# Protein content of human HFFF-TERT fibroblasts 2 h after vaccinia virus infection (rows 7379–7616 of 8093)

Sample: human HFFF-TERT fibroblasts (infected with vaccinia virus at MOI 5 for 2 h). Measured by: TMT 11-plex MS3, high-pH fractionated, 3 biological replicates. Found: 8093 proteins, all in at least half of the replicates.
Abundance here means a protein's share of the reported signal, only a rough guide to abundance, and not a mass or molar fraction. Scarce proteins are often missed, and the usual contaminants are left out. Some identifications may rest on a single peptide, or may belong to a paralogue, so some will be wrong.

Carbonic anhydrase 13 (CA13): 6.5 ppm; Interferon-induced helicase C domain-containing protein 1 (IFIH1): 6.5 ppm; Tetraspanin-31 (TSPAN31): 6.5 ppm; Leucine-rich repeats and immunoglobulin-like domains protein 1 (LRIG1): 6.5 ppm; Protein Mis18-alpha (MIS18A): 6.5 ppm; SCL-interrupting locus protein (STIL): 6.5 ppm; Protein DOP1A (DOP1A): 6.4 ppm; Protein OSCP1 (OSCP1): 6.4 ppm; Microtubule-associated protein tau (MAPT): 6.4 ppm; Transcription factor IIIA (GTF3A): 6.4 ppm; Centrosome-associated protein ALMS1 (ALMS1): 6.4 ppm; Protein PRR14L (PRR14L): 6.4 ppm; Protein timeless homolog (TIMELESS): 6.4 ppm; Cryptochrome-2 (CRY2): 6.4 ppm; Cytochrome c oxidase subunit 1 (MT-CO1): 6.4 ppm; Nuclear factor erythroid 2-related factor 2 (NFE2L2): 6.4 ppm; Protein phosphatase 1 regulatory subunit 3D (PPP1R3D): 6.4 ppm; Ubiquitin-conjugating enzyme E2 B (UBE2B): 6.4 ppm; 5'-AMP-activated protein kinase catalytic subunit alpha-2 (PRKAA2): 6.4 ppm; Probable splicing factor YJU2B (YJU2B): 6.4 ppm; Vascular endothelial growth factor A, long form (VEGFA): 6.4 ppm; Fin bud initiation factor homolog (FIBIN): 6.4 ppm; Placenta-specific protein 9 (PLAC9): 6.4 ppm.
Deubiquitinase MYSM1 (MYSM1): 6.4 ppm; Alpha/beta-tubulin-N-acetyltransferase 9 (NAT9): 6.4 ppm; Dolichol-phosphate mannosyltransferase subunit 3 (DPM3): 6.4 ppm; Archaemetzincin-2 (AMZ2): 6.4 ppm; RecQ-mediated genome instability protein 1 (RMI1): 6.3 ppm; Sodium-dependent multivitamin transporter (SLC5A6): 6.3 ppm; DNA-dependent metalloprotease SPRTN (SPRTN): 6.3 ppm; Phosphatidylglycerophosphatase and protein-tyrosine phosphatase 1 (PTPMT1): 6.3 ppm; Mediator of RNA polymerase II transcription subunit 26 (MED26): 6.3 ppm; von Hippel-Lindau disease tumor suppressor (VHL): 6.3 ppm; Centrosomal AT-AC splicing factor (CENATAC): 6.3 ppm; Protein Largen (PRR16): 6.3 ppm; Polyhomeotic-like protein 1 (PHC1): 6.3 ppm; Nuclear factor interleukin-3-regulated protein (NFIL3): 6.3 ppm; Ornithine transcarbamylase, mitochondrial (OTC): 6.3 ppm; GPI alpha-1,4-mannosyltransferase I, stabilizing subunit (PIGX): 6.3 ppm; Selenoprotein N (SELENON): 6.3 ppm; Dystrophia myotonica WD repeat-containing protein (DMWD): 6.3 ppm; TBC1 domain family member 8 (TBC1D8): 6.2 ppm; Endonuclease 8-like 2 (NEIL2): 6.2 ppm; Ubiquitin carboxyl-terminal hydrolase 54 (USP54): 6.2 ppm; E3 ubiquitin-protein ligase RNF139 (RNF139): 6.2 ppm; Sprouty-related, EVH1 domain-containing protein 1 (SPRED1): 6.2 ppm.
6-phosphofructo-2-kinase/fructose-2,6-bisphosphatase 4 (PFKFB4): 6.2 ppm; Peroxisome assembly protein 12 (PEX12): 6.2 ppm; Ribosomal protein S6 kinase beta-2 (RPS6KB2): 6.2 ppm; Centrosomal protein kizuna (KIZ): 6.2 ppm; Transmembrane protein 205 (TMEM205): 6.2 ppm; Transmembrane protein 168 (TMEM168): 6.2 ppm; Ankyrin repeat and SOCS box protein 9 (ASB9): 6.2 ppm; High affinity cAMP-specific and IBMX-insensitive 3',5'-cyclic phosphodiesterase 8A (PDE8A): 6.2 ppm; 1-phosphatidylinositol 4,5-bisphosphate phosphodiesterase delta-3 (PLCD3): 6.2 ppm; Coiled-coil domain-containing protein 97 (CCDC97): 6.1 ppm; Serine/threonine/tyrosine-interacting protein (STYX): 6.1 ppm; DNA-directed RNA polymerase III subunit RPC9 (CRCP): 6.1 ppm; Protein-S-isoprenylcysteine O-methyltransferase (ICMT): 6.1 ppm; Ubiquitin carboxyl-terminal hydrolase 30 (USP30): 6.1 ppm; T-box transcription factor TBX5 (TBX5): 6.1 ppm; Apolipoprotein E (APOE): 6.1 ppm; Kelch domain-containing protein 2 (KLHDC2): 6.1 ppm; Cell division cycle-associated 7-like protein (CDCA7L): 6.1 ppm; Uncharacterized protein KIAA0513 (KIAA0513): 6.1 ppm; RCC1 domain-containing protein 1 (RCCD1): 6.1 ppm; Protein FAM133A (FAM133A): 6.1 ppm; Zinc finger protein 40 (HIVEP1): 6.1 ppm; Ligand of Numb protein X 2 (LNX2): 6.1 ppm.
TBC1 domain family member 25 (TBC1D25): 6.1 ppm; E3 ubiquitin-protein ligase RNF149 (RNF149): 6.1 ppm; Methenyltetrahydrofolate synthase domain-containing protein (MTHFSD): 6.1 ppm; NADH dehydrogenase [ubiquinone] 1 beta subcomplex subunit 1 (NDUFB1): 6 ppm; Inositol hexakisphosphate kinase 2 (IP6K2): 6 ppm; Centrosomal protein of 162 kDa (CEP162): 6 ppm; Protocadherin beta-8 (PCDHB8): 6 ppm; Inositol-tetrakisphosphate 1-kinase (ITPK1): 6 ppm; Acyl-coenzyme A thioesterase 11 (ACOT11): 6 ppm; Purine nucleoside phosphorylase LACC1 (LACC1): 6 ppm; Coiled-coil domain-containing protein 77 (CCDC77): 6 ppm; Transcription initiation protein SPT3 homolog (SUPT3H): 6 ppm; Ankyrin repeat and sterile alpha motif domain-containing protein 1B (ANKS1B): 6 ppm; (Lyso)-N-acylphosphatidylethanolamine lipase (ABHD4): 6 ppm; Ubiquitin-conjugating enzyme E2 J2 (UBE2J2): 6 ppm; Protein-L-isoaspartate O-methyltransferase domain-containing protein 1 (PCMTD1): 6 ppm; Probable ATP-dependent RNA helicase DHX35 (DHX35): 6 ppm; Centromere protein L (CENPL): 6 ppm; Laminin subunit alpha-3 (LAMA3): 5.9 ppm; M-phase inducer phosphatase 2 (CDC25B): 5.9 ppm; Type II inositol 1,4,5-trisphosphate 5-phosphatase (INPP5B): 5.9 ppm; Transmembrane and ubiquitin-like domain-containing protein 1 (TMUB1): 5.9 ppm; CCR4-NOT transcription complex subunit 6 (CNOT6): 5.9 ppm.
Claudin domain-containing protein 1 (CLDND1): 5.9 ppm; GPI-anchor transamidase component GPAA1 (GPAA1): 5.9 ppm; Sodium- and chloride-dependent taurine transporter (SLC6A6): 5.9 ppm; E3 ubiquitin-protein ligase RNF216 (RNF216): 5.9 ppm; Protein ILRUN (ILRUN): 5.9 ppm; Chromatin accessibility complex protein 1 (CHRAC1): 5.9 ppm; Methionyl-tRNA formyltransferase, mitochondrial (MTFMT): 5.9 ppm; Interferon-induced transmembrane protein 3 (IFITM3): 5.8 ppm; E3 ubiquitin-protein ligase TRIM13 (TRIM13): 5.8 ppm; Choline/ethanolaminephosphotransferase 1 (CEPT1): 5.8 ppm; Intraflagellar transport protein 56 (IFT56): 5.8 ppm; Formin-1 (FMN1): 5.8 ppm; Cytoplasmic polyadenylation element-binding protein 4 (CPEB4): 5.8 ppm; Leucine-rich repeat-containing protein 15 (LRRC15): 5.8 ppm; Small vasohibin-binding protein (SVBP): 5.8 ppm; Transmembrane protein 200A (TMEM200A): 5.8 ppm; Eukaryotic translation initiation factor 3 subunit C (EIF3C): 5.8 ppm; Integrator complex assembly factor WDR73 (WDR73): 5.8 ppm; Protein EVI2B (EVI2B): 5.8 ppm; Tyrosine-protein kinase Fyn (FYN): 5.8 ppm; Transcription initiation factor TFIID subunit 11 (TAF11): 5.8 ppm; Coiled-coil domain-containing protein 18 (CCDC18): 5.8 ppm; Proline and serine-rich protein 3 (PROSER3): 5.8 ppm.
SHC-transforming protein 4 (SHC4): 5.8 ppm; Ubiquinone biosynthesis O-methyltransferase, mitochondrial (COQ3): 5.8 ppm; Thialysine N-epsilon-acetyltransferase (SAT2): 5.8 ppm; FYVE, RhoGEF and PH domain-containing protein 6 (FGD6): 5.8 ppm; Mitochondrial basic amino acids transporter (SLC25A29): 5.8 ppm; Pleckstrin homology domain-containing family F member 1 (PLEKHF1): 5.8 ppm; Tetraspanin-15 (TSPAN15): 5.7 ppm; Mdm2-binding protein (MTBP): 5.7 ppm; Acyl carrier protein, mitochondrial (NDUFAB1): 5.7 ppm; DNA repair and recombination protein RAD54B (RAD54B): 5.7 ppm; Pre-B-cell leukemia transcription factor 1 (PBX1): 5.7 ppm; Junctional adhesion molecule B (JAM2): 5.7 ppm; Serine/threonine-protein kinase ULK1 (ULK1): 5.7 ppm; Aryl hydrocarbon receptor repressor (AHRR): 5.7 ppm; Transcription factor 7-like 1 (TCF7L1): 5.7 ppm; Baculoviral IAP repeat-containing protein 5 (BIRC5): 5.7 ppm; E3 ubiquitin-protein ligase TRIM23 (TRIM23): 5.7 ppm; CMP-sialic acid transporter (SLC35A1): 5.7 ppm; Coiled-coil alpha-helical rod protein 1 (CCHCR1): 5.7 ppm; Krueppel-like factor 13 (KLF13): 5.7 ppm; DNA replication factor Cdt1 (CDT1): 5.7 ppm; Mitochondrial enolase superfamily member 1 (ENOSF1): 5.7 ppm; Ubiquitin carboxyl-terminal hydrolase 38 (USP38): 5.7 ppm.
INO80 complex subunit D (INO80D): 5.7 ppm; BLOC-1-related complex subunit 7 (BORCS7): 5.7 ppm; Zinc finger CCHC domain-containing protein 7 (ZCCHC7): 5.6 ppm; Histone acetyltransferase KAT5 (KAT5): 5.6 ppm; Jun dimerization protein 2 (JDP2): 5.6 ppm; Ena/VASP-like protein (EVL): 5.6 ppm; Unconventional myosin-VIIa (MYO7A): 5.6 ppm; Tetratricopeptide repeat protein 12 (TTC12): 5.6 ppm; BolA-like protein 1 (BOLA1): 5.6 ppm; Bone morphogenetic protein receptor type-1A (BMPR1A): 5.6 ppm; Ras GTPase-activating protein 4 (RASA4): 5.6 ppm; Zinc finger protein neuro-d4 (DPF1): 5.6 ppm; Protein spinster homolog 1 (SPNS1): 5.6 ppm; F-box/LRR-repeat protein 3 (FBXL3): 5.6 ppm; AMMECR1-like protein (AMMECR1L): 5.6 ppm; GAS2-like protein 3 (GAS2L3): 5.5 ppm; Zinc finger protein 746 (ZNF746): 5.5 ppm; Solute carrier family 2, facilitated glucose transporter member 10 (SLC2A10): 5.5 ppm; Catechol O-methyltransferase domain-containing protein 1 (COMTD1): 5.5 ppm; Rhomboid domain-containing protein 3 (RHBDD3): 5.5 ppm; Succinate dehydrogenase assembly factor 3, mitochondrial (SDHAF3): 5.5 ppm; Mitochondrial mRNA pseudouridine synthase RPUSD3 (RPUSD3): 5.5 ppm; Extracellular superoxide dismutase [Cu-Zn] (SOD3): 5.5 ppm.
Homeobox protein MSX-2 (MSX2): 5.5 ppm; Cell growth regulator with RING finger domain protein 1 (CGRRF1): 5.5 ppm; Rhomboid domain-containing protein 2 (RHBDD2): 5.5 ppm; Intraflagellar transport protein 70A (IFT70A): 5.5 ppm; Protein adenylyltransferase FICD (FICD): 5.5 ppm; Coiled-coil domain-containing protein 85C (CCDC85C): 5.4 ppm; Glycoprotein-N-acetylgalactosamine 3-beta-galactosyltransferase 1 (C1GALT1): 5.4 ppm; Interleukin-27 receptor subunit alpha (IL27RA): 5.4 ppm; UPF0669 protein C6orf120 (C6orf120): 5.4 ppm; Protein FAM234B (FAM234B): 5.4 ppm; Calmegin (CLGN): 5.4 ppm; Mitogen-activated protein kinase kinase kinase 6 (MAP3K6): 5.4 ppm; CASP8-associated protein 2 (CASP8AP2): 5.4 ppm; Calmodulin-lysine N-methyltransferase (CAMKMT): 5.4 ppm; Zinc finger protein 469 (ZNF469): 5.4 ppm; 2-methoxy-6-polyprenyl-1,4-benzoquinol methylase, mitochondrial (COQ5): 5.4 ppm; Mitochondrial assembly of ribosomal large subunit protein 1 (MALSU1): 5.4 ppm; Dymeclin (DYM): 5.4 ppm; Nucleoside diphosphate kinase, mitochondrial (NME4): 5.3 ppm; Sphingomyelin phosphodiesterase 2 (SMPD2): 5.3 ppm; Coiled-coil-helix-coiled-coil-helix domain-containing protein 5 (CHCHD5): 5.3 ppm; Mitochondrial ubiquitin ligase activator of NFKB 1 (MUL1): 5.3 ppm; Carboxy-terminal domain RNA polymerase II polypeptide A small phosphatase 2 (CTDSP2): 5.3 ppm.
Mucolipin-1 (MCOLN1): 5.3 ppm; Probable ATP-dependent RNA helicase DDX28 (DDX28): 5.3 ppm; Transcription initiation factor TFIID subunit 8 (TAF8): 5.3 ppm; Protein O-mannosyl-transferase TMEM260 (TMEM260): 5.3 ppm; Ribitol-5-phosphate transferase FKTN (FKTN): 5.3 ppm; CDP-diacylglycerol--inositol 3-phosphatidyltransferase (CDIPT): 5.2 ppm; DNA-directed RNA polymerase I subunit RPA12 (POLR1H): 5.2 ppm; Centriolin (CNTRL): 5.2 ppm; Ferroptosis suppressor protein 1 (AIFM2): 5.2 ppm; Early growth response protein 1 (EGR1): 5.2 ppm; Pleckstrin homology domain-containing family A member 3 (PLEKHA3): 5.2 ppm; INO80 complex subunit B (INO80B): 5.2 ppm; F-box/WD repeat-containing protein 2 (FBXW2): 5.2 ppm; Centrosomal protein of 63 kDa (CEP63): 5.2 ppm; Ectonucleoside triphosphate diphosphohydrolase 1 (ENTPD1): 5.2 ppm; Pecanex-like protein 1 (PCNX1): 5.2 ppm; Semaphorin-3A (SEMA3A): 5.2 ppm; mRNA-decapping protein OPG122 (OPG122) from Vaccinia virus: 5.2 ppm; Repressor of RNA polymerase III transcription MAF1 homolog (MAF1): 5.1 ppm; Suppressor APC domain-containing protein 2 (SAPCD2): 5.1 ppm; NADPH-dependent diflavin oxidoreductase 1 (NDOR1): 5.1 ppm; tRNA (cytosine(38)-C(5))-methyltransferase (TRDMT1): 5.1 ppm; Ferredoxin-2, mitochondrial (FDX2): 5.1 ppm.
RNA-binding protein MEX3D (MEX3D): 5.1 ppm; Nuclear transcription factor Y subunit alpha (NFYA): 5.1 ppm; Coiled-coil domain-containing protein 71 (CCDC71): 5.1 ppm; Zinc finger CCCH domain-containing protein 6 (ZC3H6): 5.1 ppm; Inhibitor of growth protein 3 (ING3): 5.1 ppm; Spermatogenesis-associated protein 33 (SPATA33): 5.1 ppm; Ras-related protein Rap-2c (RAP2C): 5.1 ppm; Methyltransferase HEMK2 (HEMK2): 5.1 ppm; DENN domain-containing protein 4B (DENND4B): 5.1 ppm; MRN complex-interacting protein (MRNIP): 5.1 ppm; B-cell lymphoma 6 protein (BCL6): 5.1 ppm; Mis18-binding protein 1 (MIS18BP1): 5.1 ppm; ER degradation-enhancing alpha-mannosidase-like protein 1 (EDEM1): 5.1 ppm; Polyprenal reductase (SRD5A3): 5.1 ppm; Beta-secretase 1 (BACE1): 5.1 ppm; YY1-associated factor 2 (YAF2): 5.1 ppm; PDZ and LIM domain protein 3 (PDLIM3): 5 ppm; EF-hand calcium-binding domain-containing protein 14 (EFCAB14): 5 ppm; Protein FAM3A (FAM3A): 5 ppm; Receptor expression-enhancing protein 2 (REEP2): 5 ppm; Threonine aspartase 1 (TASP1): 5 ppm; Ankyrin repeat and BTB/POZ domain-containing protein 1 (ABTB1): 5 ppm; Transcription factor SOX-13 (SOX13): 5 ppm.
Ankyrin repeat domain-containing protein 49 (ANKRD49): 5 ppm; KICSTOR complex protein kaptin (KPTN): 5 ppm; ATP synthase subunit s, mitochondrial (DMAC2L): 5 ppm; Protein MMS22-like (MMS22L): 5 ppm; Deoxyribonuclease-1-like 1 (DNASE1L1): 5 ppm; Lysosomal cobalamin transporter ABCD4 (ABCD4): 5 ppm; Tetraspanin-4 (TSPAN4): 5 ppm; Ras-related protein Rab-20 (RAB20): 5 ppm.